PP_1152 (Membrane fusion protein, putative) in Pseudomonas putida [Q88NQ3]

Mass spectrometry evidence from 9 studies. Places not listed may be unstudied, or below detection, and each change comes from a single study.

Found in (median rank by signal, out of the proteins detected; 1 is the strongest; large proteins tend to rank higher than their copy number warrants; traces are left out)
• cultured cells [#1300 of 2000 (8 studies, middle half 1100 to 1600)]

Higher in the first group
• engineered Pseudomonas putida KT2440 strain grown in M9 minimal medium; p-coumarate added to D-alanine and L-malate vs D-alanine and L-malate alone: 4× (n=3)

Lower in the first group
• Pseudomonas putida KT2440 engineered strain 2595; 48 h vs 8 h in tubes: 2× (n=3)